**ptps-1 Putative 6-pyruvoyl tetrahydrobiopterin synthase in Caenorhabditis elegans [O02058]**

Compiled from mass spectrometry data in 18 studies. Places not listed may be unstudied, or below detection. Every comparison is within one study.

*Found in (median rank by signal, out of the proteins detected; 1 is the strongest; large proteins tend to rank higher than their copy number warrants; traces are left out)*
  gonad — rank 1400 of 2700 (1 study)
  whole organism — rank 2000 of 4100 (6 studies, 1600 to 3100)
  dauer larva — rank 1800 of 3100 (1 study)
  L4 larva — rank 2600 of 6000 (1 study)
  whole body — rank 2500 of 5200 (5 studies, 1800 to 3600)
  young adult — rank 2600 of 5200 (2 studies, 2400 to 2900)
  whole animal — rank 3200 of 6000 (1 study)

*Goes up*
  adult day 10 vs adult day 1 — single whole adult Caenorhabditis elegans worms — 1.9× (n=10)
  adult day 5 vs adult day 1 — single whole adult Caenorhabditis elegans worms — 4.2× (n=11)
  Pseudomonas aeruginosa PA14 infection vs E. coli OP50 in npr-8 mutant worms — whole adult Caenorhabditis elegans npr-8 mutant worms — 5.6× (n=5)

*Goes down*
  adult day 10 vs adult day 5 — single whole adult Caenorhabditis elegans worms — 2.2× (n=10)
  L3 larvae (exiting dauer) vs dauer larvae — whole daf-2(e1370) mutant Caenorhabditis elegans larvae — 7.6× (n=3)
  ncl-1 RNAi vs control RNAi at adult day 6 — whole adult Caenorhabditis elegans worms fed E. coli HT115 — 1.5× (n=5)
  adult day 12 vs adult day 2, both control RNAi — whole adult Caenorhabditis elegans worms fed E. coli HT115 — 1.6× (n=5)
  200 µg/mL silica nanoparticles vs water mock control — whole 4-day-old adult Caenorhabditis elegans EG1285 unc-47p::GFP GABAergic reporter worms — 2.2× (n=6)